immature colon carcinoma transcript 1 (MRPL58), Equus caballus

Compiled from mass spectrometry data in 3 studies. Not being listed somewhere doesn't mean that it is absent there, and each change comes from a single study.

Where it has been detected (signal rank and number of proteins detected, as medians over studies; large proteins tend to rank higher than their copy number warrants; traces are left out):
left ventricle; rank 1600 of 3600 (2 studies, 710 to 2600)
left atrium; rank 1700 of 3100 (3 studies, 780 to 3000)
right atrium; rank 2000 of 3900 (2 studies, 800 to 3100)
right ventricle; rank 2800 of 4600 (1 study)